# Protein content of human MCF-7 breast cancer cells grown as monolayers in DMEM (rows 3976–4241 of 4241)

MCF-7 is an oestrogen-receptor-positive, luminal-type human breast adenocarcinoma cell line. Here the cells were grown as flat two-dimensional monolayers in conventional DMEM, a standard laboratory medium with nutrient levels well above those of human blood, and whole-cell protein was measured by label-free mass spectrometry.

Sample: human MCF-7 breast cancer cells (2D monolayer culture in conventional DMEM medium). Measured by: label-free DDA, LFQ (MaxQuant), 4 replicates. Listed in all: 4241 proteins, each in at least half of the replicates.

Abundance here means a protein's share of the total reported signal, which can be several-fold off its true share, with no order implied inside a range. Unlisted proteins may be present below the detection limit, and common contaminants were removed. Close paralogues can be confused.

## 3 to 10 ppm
Gene name,Protein name
ABCC1,Multidrug resistance-associated protein 1
ABHD17C,Alpha/beta hydrolase domain-containing protein 17C
ACSL1,Long-chain-fatty-acid--CoA ligase 1
ADAT1,tRNA-specific adenosine deaminase 1
ADD3,Gamma-adducin
AFG2B,ATPase family gene 2 protein homolog B
AGPAT3,1-acyl-sn-glycerol-3-phosphate acyltransferase gamma
AIFM2,Ferroptosis suppressor protein 1
AKAP13,A-kinase anchor protein 13
AKR1C2/AKR1C1,Aldo-keto reductase family 1 member C2
ANAPC4,Anaphase-promoting complex subunit 4
ANO6,Anoctamin-6
AP4B1,AP-4 complex subunit beta-1
AP4E1,AP-4 complex subunit epsilon-1
ARAF,Serine/threonine-protein kinase A-Raf
ARFGAP3,ADP-ribosylation factor GTPase-activating protein 3
ARHGEF5,Rho guanine nucleotide exchange factor 5
ARNT,Aryl hydrocarbon receptor nuclear translocator
ARRDC1,Arrestin domain-containing protein 1
ARVCF,Splicing regulator ARVCF
ASCC2,Activating signal cointegrator 1 complex subunit 2
ASCC3,Activating signal cointegrator 1 complex subunit 3
ATG9A,Autophagy-related protein 9A
AUP1,Lipid droplet-regulating VLDL assembly factor AUP1
BCL3,B-cell lymphoma 3 protein
BRD3,Bromodomain-containing protein 3
BRD8,Bromodomain-containing protein 8
CAPN7,Calpain-7
CASP2,Caspase-2
CASTOR2,Cytosolic arginine sensor for mTORC1 subunit 2
CBX4,E3 SUMO-protein ligase CBX4
CCDC93,Coiled-coil domain-containing protein 93
CDK12,Cyclin-dependent kinase 12
CDK13,Cyclin-dependent kinase 13
CDKAL1,Threonylcarbamoyladenosine tRNA methylthiotransferase
CHAC2,Glutathione-specific gamma-glutamylcyclotransferase 2
CHCHD5,Coiled-coil-helix-coiled-coil-helix domain-containing protein 5
CHEK2,Serine/threonine-protein kinase Chk2
CHTF18,Chromosome transmission fidelity protein 18 homolog
CLP1,Polyribonucleotide 5'-hydroxyl-kinase Clp1
CNOT6L/CNOT6,CCR4-NOT transcription complex subunit 6-like
COQ3,"Ubiquinone biosynthesis O-methyltransferase, mitochondrial"
CRABP1,Cellular retinoic acid-binding protein 1
CRLF3,Cytokine receptor-like factor 3
CUL7,Cullin-7
CWC22,Pre-mRNA-splicing factor CWC22 homolog
DDA1,DET1- and DDB1-associated protein 1
DDX31,ATP-dependent DNA helicase DDX31
DDX49,Probable ATP-dependent RNA helicase DDX49
DHX37,Probable ATP-dependent RNA helicase DHX37
DIP2A,Disco-interacting protein 2 homolog A
DIS3L2,DIS3-like exonuclease 2
DLG3,Disks large homolog 3
DMAC2L,"ATP synthase subunit s, mitochondrial"
DNAJC17,DnaJ homolog subfamily C member 17
EAPP,E2F-associated phosphoprotein
EHBP1L1,EH domain-binding protein 1-like protein 1
ENPP4,Bis(5'-adenosyl)-triphosphatase ENPP4
ERAL1,"GTPase Era, mitochondrial"
ERBB4,Receptor tyrosine-protein kinase erbB-4
ERCC3,General transcription and DNA repair factor IIH helicase/translocase subunit XPB
EZH2,Histone-lysine N-methyltransferase EZH2
Fam120c,Constitutive coactivator of PPAR-gamma-like protein 2
FBXL15,F-box/LRR-repeat protein 15
FCSK,L-fucose kinase
FIBP,Acidic fibroblast growth factor intracellular-binding protein
FKBP9,Peptidyl-prolyl cis-trans isomerase FKBP9
FNBP4,Formin-binding protein 4
FNTA,Protein farnesyltransferase/geranylgeranyltransferase type-1 subunit alpha
FRYL,Protein furry homolog-like
GATD1,Glutamine amidotransferase-like class 1 domain-containing protein 1
GCAT,"2-amino-3-ketobutyrate coenzyme A ligase, mitochondrial"
GCHFR,GTP cyclohydrolase 1 feedback regulatory protein
GFER,FAD-linked sulfhydryl oxidase ALR
GGA2,ADP-ribosylation factor-binding protein GGA2
GLT8D1,Glycosyltransferase 8 domain-containing protein 1
GPATCH4,G patch domain-containing protein 4
GTF2E2,Transcription initiation factor IIE subunit beta
GTF2H1,General transcription factor IIH subunit 1
GTF2H2C/GTF2H2,General transcription factor IIH subunit 2-like protein
GTF2H3,General transcription factor IIH subunit 3
GTF2H4,General transcription factor IIH subunit 4
GTPBP6,Putative GTP-binding protein 6
HCCS,Holocytochrome c-type synthase
HDAC3,Histone deacetylase 3
HECTD1,E3 ubiquitin-protein ligase HECTD1
HECTD3,E3 ubiquitin-protein ligase HECTD3
HIRA,Protein HIRA
HMGN4,High mobility group nucleosome-binding domain-containing protein 4
HSCB,Iron-sulfur cluster co-chaperone protein HscB
HTRA1,Serine protease HTRA1
IFI35,Interferon-induced 35 kDa protein
IKBKG,NF-kappa-B essential modulator
INTS6,Integrator complex subunit 6
IQGAP3,Ras GTPase-activating-like protein IQGAP3
IRAK4,Interleukin-1 receptor-associated kinase 4
IRF2BP2,Interferon regulatory factor 2-binding protein 2
ITFG1,T-cell immunomodulatory protein
ITM2B,Integral membrane protein 2B
KDM3A,Lysine-specific demethylase 3A
KHDC4,KH homology domain-containing protein 4
KIF11,Kinesin-like protein KIF11
KIF20A,Kinesin-like protein KIF20A
KIF22,Kinesin-like protein KIF22
KNTC1,Kinetochore-associated protein 1
LIMD1,LIM domain-containing protein 1
LMTK2,Serine/threonine-protein kinase LMTK2
LRCH4,Leucine-rich repeat and calponin homology domain-containing protein 4
MANBA,Beta-mannosidase
MAU2,MAU2 chromatid cohesion factor homolog
MAX,Protein max
MDN1,Midasin
MED16,Mediator of RNA polymerase II transcription subunit 16
MED17,Mediator of RNA polymerase II transcription subunit 17
MED4,Mediator of RNA polymerase II transcription subunit 4
METTL2B/METTL2A,tRNA N(3)-cytidine methyltransferase METTL2B
MFSD5,Molybdate-anion transporter
MGAT2,"Alpha-1,6-mannosyl-glycoprotein 2-beta-N-acetylglucosaminyltransferase"
MINDY3,Ubiquitin carboxyl-terminal hydrolase MINDY-3
MLST8,Target of rapamycin complex subunit LST8
MOSPD2,Motile sperm domain-containing protein 2
MTX3,Metaxin-3
MYO18A,Unconventional myosin-XVIIIa
N4BP3,NEDD4-binding protein 3
NAA30,N-alpha-acetyltransferase 30
NAB2,NGFI-A-binding protein 2
NAF1,H/ACA ribonucleoprotein complex non-core subunit NAF1
NBAS,NBAS subunit of NRZ tethering complex
NCAPG2,Condensin-2 complex subunit G2
NDC1,Nucleoporin NDC1
NDUFAF1,"Complex I intermediate-associated protein 30, mitochondrial"
NFIB,Nuclear factor 1 B-type
NFKB2,Nuclear factor NF-kappa-B p100 subunit
NGDN,Neuroguidin
NMI,N-myc-interactor
NOS1AP,Carboxyl-terminal PDZ ligand of neuronal nitric oxide synthase protein
NPY1R,Neuropeptide Y receptor type 1
NRF1,Nuclear respiratory factor 1
NSMCE3,Non-structural maintenance of chromosomes element 3 homolog
NUBPL,Iron-sulfur cluster transfer protein NUBPL
NUDT16,U8 snoRNA-decapping enzyme
OCIAD2,OCIA domain-containing protein 2
OPLAH,5-oxoprolinase
OSBPL10,Oxysterol-binding protein-related protein 10
P4HTM,Transmembrane prolyl 4-hydroxylase
PAFAH2,"Platelet-activating factor acetylhydrolase 2, cytoplasmic"
PAPSS2,Bifunctional 3'-phosphoadenosine 5'-phosphosulfate synthase 2
PARG,Poly(ADP-ribose) glycohydrolase
PDK3,"[Pyruvate dehydrogenase (acetyl-transferring)] kinase isozyme 3, mitochondrial"
PDRG1,p53 and DNA damage-regulated protein 1
PDXP,Chronophin
PHF2,Lysine-specific demethylase PHF2
PHKB,Phosphorylase b kinase regulatory subunit beta
PIK3R4,Phosphoinositide 3-kinase regulatory subunit 4
PLOD1,"Procollagen-lysine,2-oxoglutarate 5-dioxygenase 1"
PNPLA6,Patatin-like phospholipase domain-containing protein 6
PNPLA8,Calcium-independent phospholipase A2-gamma
POLD3,DNA polymerase delta subunit 3
POLR1B,DNA-directed RNA polymerase I subunit RPA2
POLR3B,DNA-directed RNA polymerase III subunit RPC2
POP4,Ribonuclease P protein subunit p29
PPP6R2,Serine/threonine-protein phosphatase 6 regulatory subunit 2
PRPF38B,Pre-mRNA-splicing factor 38B
PSME4,Proteasome activator complex subunit 4
PTPRJ,Receptor-type tyrosine-protein phosphatase eta
RAB12,Ras-related protein Rab-12
RAB23,Ras-related protein Rab-23
RAB31,Ras-related protein Rab-31
RAB43,Ras-related protein Rab-43
RAB9A,Ras-related protein Rab-9A
RBM19,Probable RNA-binding protein 19
RBMS1/RBMS3,"RNA-binding motif, single-stranded-interacting protein 1"
RETREG2,Reticulophagy regulator 2
RFT1,Man(5)GlcNAc(2)-PP-dolichol translocation protein RFT1
RGL2,Ral guanine nucleotide dissociation stimulator-like 2
RHOF,Rho-related GTP-binding protein RhoF
RHPN2,Rhophilin-2
RPP14,Ribonuclease P protein subunit p14
RPTOR,Regulatory-associated protein of mTOR
RTN2,Reticulon-2
RWDD4,RWD domain-containing protein 4
RYBP,RING1 and YY1-binding protein
S100A9,Protein S100-A9
SAAL1,Protein SAAL1
SBNO1,Protein strawberry notch homolog 1
SCFD2,Sec1 family domain-containing protein 2
SCML2,Sex comb on midleg-like protein 2
SCYL3,Protein-associating with the carboxyl-terminal domain of ezrin
SEC14L1,SEC14-like protein 1
SEC22A,Vesicle-trafficking protein SEC22a
SETDB1,Histone-lysine N-methyltransferase SETDB1
SGF29,SAGA-associated factor 29
SH3BGRL2,SH3 domain-binding glutamic acid-rich-like protein 2
SH3PXD2B,SH3 and PX domain-containing protein 2B
SLC16A3,Monocarboxylate transporter 4
SLC39A14,Metal cation symporter ZIP14
SMARCAD1,SWI/SNF-related matrix-associated actin-dependent regulator of chromatin subfamily A containing DEAD/H box 1
SMG1,Serine/threonine-protein kinase SMG1
SPART,Spartin
SPATS2,Spermatogenesis-associated serine-rich protein 2
SPDEF,SAM pointed domain-containing Ets transcription factor
SPIN1,Spindlin-1
SPRYD7,SPRY domain-containing protein 7
SRCAP,Helicase SRCAP
SRSF4,Serine/arginine-rich splicing factor 4
STBD1,Starch-binding domain-containing protein 1
STK4,Serine/threonine-protein kinase 4
STRIP1,Striatin-interacting protein 1
SUGP1,SURP and G-patch domain-containing protein 1
SURF6,Surfeit locus protein 6
SUZ12,Polycomb protein SUZ12
TAF4,Transcription initiation factor TFIID subunit 4
TANC2,Protein TANC2
TARBP2,RISC-loading complex subunit TARBP2
TBC1D4,TBC1 domain family member 4
TBC1D9,TBC1 domain family member 9
TDP2,Tyrosyl-DNA phosphodiesterase 2
TGFBRAP1,Transforming growth factor-beta receptor-associated protein 1
THTPA,Thiamine-triphosphatase
TIMELESS,Protein timeless homolog
TMED8,Protein TMED8
TMEM209,Transmembrane protein 209
TMEM63B,Mechanosensitive cation channel TMEM63B
TMX3,Protein disulfide-isomerase TMX3
TMX4,Thioredoxin-related transmembrane protein 4
TP53RK,EKC/KEOPS complex subunit TP53RK
TRPM7,Transient receptor potential cation channel subfamily M member 7
TTF2,Transcription termination factor 2
TYMS,Thymidylate synthase
UAP1L1,UDP-N-acetylhexosamine pyrophosphorylase-like protein 1
UBE2S,Ubiquitin-conjugating enzyme E2 S
UBP1,Upstream-binding protein 1
UBR1,E3 ubiquitin-protein ligase UBR1
UBR2,E3 ubiquitin-protein ligase UBR2
URB2,Unhealthy ribosome biogenesis protein 2 homolog
URI1,Unconventional prefoldin RPB5 interactor 1
VMA21,Vacuolar ATPase assembly integral membrane protein VMA21
VPS39,Vam6/Vps39-like protein
VPS8,Vacuolar protein sorting-associated protein 8 homolog
WDR37,WD repeat-containing protein 37
WDR6,tRNA (34-2'-O)-methyltransferase regulator WDR6
Wrap53,Telomerase Cajal body protein 1
YIPF2,Protein YIPF2
YIPF6,Protein YIPF6
ZFYVE16,Zinc finger FYVE domain-containing protein 16
ZFYVE21,Zinc finger FYVE domain-containing protein 21
ZNF24,Zinc finger protein 24
ZNF579,Zinc finger protein 579
ZWILCH,Protein zwilch homolog

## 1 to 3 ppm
Gene name,Name
AGRN,Agrin
ANKRD17,Ankyrin repeat domain-containing protein 17
DSCC1,Sister chromatid cohesion protein DCC1
GM2A,Ganglioside GM2 activator
INTS8,Integrator complex subunit 8
KDM1B,Lysine-specific histone demethylase 2
LAMB1,Laminin subunit beta-1
LRCH1,Leucine-rich repeat and calponin homology domain-containing protein 1
NSMCE4A,Non-structural maintenance of chromosomes element 4 homolog A
PAN3,PAN2-PAN3 deadenylation complex subunit PAN3
POLG,DNA polymerase subunit gamma-1
POLR1F,DNA-directed RNA polymerase I subunit RPA43
RAPGEF6,Rap guanine nucleotide exchange factor 6
RARS2,"Probable arginine--tRNA ligase, mitochondrial"
SMC6,Structural maintenance of chromosomes protein 6
TMEM68,DGAT1/2-independent enzyme synthesizing storage lipids

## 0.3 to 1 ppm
Gene,Description
ACP3,Prostatic acid phosphatase